Title: Drosophila melanogaster mat1 – ATP synthase subunit C lysine N-methyltransferase

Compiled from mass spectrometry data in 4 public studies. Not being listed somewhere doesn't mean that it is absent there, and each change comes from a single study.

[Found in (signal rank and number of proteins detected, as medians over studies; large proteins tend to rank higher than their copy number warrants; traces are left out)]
• S2R+ cells | no. 2600 of 4200 (1 study)
• prepupa | no. 4000 of 6900 (1 study)

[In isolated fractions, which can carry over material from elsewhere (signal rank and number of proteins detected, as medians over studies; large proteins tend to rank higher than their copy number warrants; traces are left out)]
• embryo, nucleus | no. 840 of 3600 (1 study)

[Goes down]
• P. entomophila infection (6 h) vs uninfected — dissected guts of adult male Drosophila melanogaster — 1.6× (n=5)
• P. entomophila infection (16 h) vs uninfected — dissected guts of adult male Drosophila melanogaster — 1.6× (n=5)